Small ribosomal subunit protein eS27 (RPS27), Candida albicans

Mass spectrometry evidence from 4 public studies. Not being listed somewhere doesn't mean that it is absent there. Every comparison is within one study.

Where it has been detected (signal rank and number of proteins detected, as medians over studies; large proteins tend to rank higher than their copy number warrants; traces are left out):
cultured cells | rank 140 of 3600 (3 studies, 91 to 280)
bone marrow-derived macrophages (Mus musculus with Candida albicans) | rank 760 of 9300 (1 study)

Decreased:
Candida albicans cells | 15 min copper stress vs before copper, wild type | 2.7-fold (n=3)